# Rhodobacter capsulatus nifA1 nifA2 double deletion versus wild type under molybdenum limitation

NifA1 and NifA2 are redundant transcriptional activators that work with the alternative sigma factor RpoN to switch on nitrogen fixation genes in Rhodobacter capsulatus. The double deletion mutant and the wild type were grown phototrophically in minimal medium with serine, which does not repress nitrogen fixation. No molybdate was added, so the wild type makes both the molybdenum nitrogenase and the iron-only nitrogenase. Contrary to the usual view that the iron-only nitrogenase depends only on its own activator AnfA, this study found that NifA is also required for its production.

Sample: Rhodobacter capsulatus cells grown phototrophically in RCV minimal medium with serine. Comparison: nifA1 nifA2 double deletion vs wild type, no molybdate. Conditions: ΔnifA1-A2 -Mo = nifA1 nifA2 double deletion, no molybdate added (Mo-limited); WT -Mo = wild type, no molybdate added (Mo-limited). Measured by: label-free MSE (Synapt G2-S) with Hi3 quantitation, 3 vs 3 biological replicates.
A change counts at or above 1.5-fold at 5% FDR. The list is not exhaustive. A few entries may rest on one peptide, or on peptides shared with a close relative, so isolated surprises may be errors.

Of 641 proteins compared, 13 were higher and 21 lower in “ΔnifA1-A2 -Mo” than in “WT -Mo”.

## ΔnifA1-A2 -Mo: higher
- polyamine ABC transporter periplasmic polyamine-binding protein PotD (potD1) — 3.1x, q=0.01
- urea ABC transporter urea binding protein UrtB (urtB) — 3x, q=0.01
- polyamine ABC transporter ATP binding protein PotA (potA1) — 2.8x, q=0.02
- polyamine ABC transporter periplasmic polyamine-binding protein PotD (potD3) — 2.4x, q=0.01
- urease subunit alpha (ureC) — 2.2x, q=0.01
- glycine cleavage T protein (gcvT1) — 2.1x, q=0.02
- hypothetical protein (RCAP_rcc03163) — 1.9x, q=0.01
- glycine dehydrogenase (gcvP) — 1.8x, q=0.04
- polyamine ABC transporter periplasmic polyamine-binding protein PotF (potF) — 1.7x, q=0.04
- TRAP C4-dicarboxylate transport system permease subunit DctP (dctP1) — 1.7x, q=0.05
- pyruvate carboxylase (pyc) — 1.7x, q=0.02

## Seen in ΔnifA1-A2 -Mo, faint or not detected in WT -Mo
- translation initiation factor IF (infC) — 3/3 replicates
- hypothetical protein (RCAP_rcc00050) — 3/3 replicates

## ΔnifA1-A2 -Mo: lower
- molybdenum transport operon repressor MopA (mopA) — 2.5x, q=0.01
- FeS assembly protein SufD (sufD) — 2.5x, q=0.01
- ribokinase (rbsK) — 2.4x, q=0.02
- hydrogenase large subunit (hupB) — 2.4x, q=0.01
- light-harvesting protein B-800/850 subunit gamma (pucDE) — 2.4x, q=0.04
- phosphate acetyltransferase (pta) — 2.1x, q=0.01
- peroxiredoxin (RCAP_rcc03281) — 2x, q=0.04

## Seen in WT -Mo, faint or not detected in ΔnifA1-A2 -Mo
- nitrogenase iron protein (anfH) — 3/3 replicates
- nitrogenase molybdenum-iron protein subunit beta (nifK) — 3/3 replicates
- nitrogenase iron-iron protein subunit beta (anfK) — 3/3 replicates
- nitrogenase iron-iron protein subunit alpha (anfD) — 3/3 replicates
- nitrogen fixation protein NifX (nifX) — 3/3 replicates
- flavin-nucleotide-binding protein (RCAP_rcc00591) — 3/3 replicates
- molybdate ABC transporter periplasmic molybdate-binding protein ModA (modA2) — 3/3 replicates
- hypothetical protein (RCAP_rcc03277) — 3/3 replicates
- ferredoxin V (fdxD) — 3/3 replicates
- NifT/FixU family protein (RCAP_rcc03263) — 3/3 replicates
- ferredoxin III (fdxB) — 3/3 replicates
- Nif-specific regulatory protein (nifA2) — 3/3 replicates
- electron transport complex protein RnfG (rnfG) — 3/3 replicates
- nitrogenase molybdenum-iron biosynthesis protein NifE (nifE) — 3/3 replicates

In the mutant, structural subunits of both nitrogenases were not detected: NifK of the molybdenum enzyme and AnfH, AnfD and AnfK of the iron-only enzyme. Also not detected were the cofactor-assembly protein NifX, the ferredoxins FdxB and FdxD and the electron-transfer protein RnfG. Proteins for polyamine and urea uptake, urease and glycine cleavage rose, consistent with cells that must scavenge nitrogen in other ways; the mutant is a single engineered strain, so part of the smaller changes may be strain-specific.